**HAPLN4 – Hyaluronan and proteoglycan link protein 4, Sus scrofa**

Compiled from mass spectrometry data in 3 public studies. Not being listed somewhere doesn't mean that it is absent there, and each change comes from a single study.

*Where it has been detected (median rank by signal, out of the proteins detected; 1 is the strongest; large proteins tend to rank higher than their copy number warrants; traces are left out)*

* caudate nucleus | rank 1100 of 5100 (1 study)
* pituitary gland | rank 1200 of 6400 (1 study)
* cerebral cortex | rank 1500 of 4600 (1 study)
* jejunum | rank 2100 of 3500 (1 study)